# Csta, Cystatin-A, Mus musculus [P56567]

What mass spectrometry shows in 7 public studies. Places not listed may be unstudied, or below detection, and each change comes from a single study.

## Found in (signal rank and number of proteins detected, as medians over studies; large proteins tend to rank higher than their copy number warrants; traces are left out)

saliva | rank 290 of 2700 (1 study)
back skin | rank 440 of 3600 (1 study)
skin | rank 450 of 2700 (3 studies, 390 to 1600)
forepaw | rank 630 of 3500 (1 study)
tear fluid | rank 490 of 1100 (1 study)

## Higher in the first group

RDEB vs wild type, 10 weeks old [forepaws of mice]: 2.2-fold (n=3)
imiquimod with vehicle gel vs vehicle gel only [back skin of adult mice]: 6.1-fold (n=6)

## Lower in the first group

zileuton vs vehicle gel, both with imiquimod [back skin of adult mice]: 1.8-fold (n=6)
cligosiban vs vehicle gel, both with imiquimod [back skin of adult mice]: 1.7-fold (n=6)